**Compounds identified in leaf extracts of 27 Piper species**

Leaves from twenty-seven species of Piper, the pepper genus that includes black pepper and long pepper, were extracted with aqueous ethanol and screened by liquid chromatography with high-resolution tandem mass spectrometry. Compounds were named by matching fragment spectra to reference libraries, which gives tentative identifications rather than confirmed structures. Piper plants are known for alkamides such as piperine, built from a cinnamic or fatty acid joined to an amine like piperidine or isobutylamine.

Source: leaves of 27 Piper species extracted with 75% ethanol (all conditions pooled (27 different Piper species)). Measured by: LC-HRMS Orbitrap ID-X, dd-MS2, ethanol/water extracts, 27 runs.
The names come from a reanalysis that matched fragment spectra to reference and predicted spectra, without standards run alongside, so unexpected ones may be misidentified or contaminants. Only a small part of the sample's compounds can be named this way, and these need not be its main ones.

molecule	runs found in
Pantothenic acid	24/27
Feruloyltyramine	23/27
Tryptophan	20/27
N-trans-Sinapoyltyramine	16/27
Tyrosine	15/27
Vicenin 2	14/27
Dopamine	13/27
Phosphocholine	12/27
Isoschaftoside	11/27
N-Feruloyl-3-methoxytyramine	11/27
Piperylin	10/27
Sinapic acid	10/27
Piperine	9/27
Histidine	8/27
Phenylalanine betaine	8/27
Reticuline	8/27
Choline	7/27
Piperolein B	7/27
Piperlonguminine	6/27
3,4-Dimethyl-2,5-bis(3,4,5-trimethoxyphenyl)oxolane	5/27
N6-Succinyladenosine	5/27
Pellitorine	5/27
Pipernonaline	5/27
N6,N6,N6-Trimethyllysine	4/27
N8-Acetylspermidine	4/27
Piperanine	4/27
Piperlongumine	4/27
Pyridoxal	4/27
3,4,5-Trimethoxycinnamic acid	3/27
3,4-Dimethoxycinnamic acid	3/27
Dihydropiplartine	3/27
Fragransin B2	3/27
3-Methoxytyramine	2/27
alpha-Asarone	2/27
Arctigenin	2/27
Arginine	2/27
Chlorogenic acid	2/27
Coclaurine	2/27
Ilepcimide	2/27
N-trans-Caffeoyltyramine	2/27
N6-Threonylcarbamoyladenosine	2/27
Spermidine	2/27
Syringic acid	2/27

Characteristic Piper amides are well represented, among them piperine, piperylin, piperlongumine, piperlonguminine, pellitorine, pipernonaline and piperolein B, alongside hydroxycinnamoyl tyramine conjugates such as feruloyltyramine and N-trans-sinapoyltyramine that are found in many species. The flavone C-glycosides vicenin 2 and isoschaftoside and the benzylisoquinoline alkaloids reticuline and coclaurine also appear. Because each name comes from a library match, closely related isomers cannot always be told apart.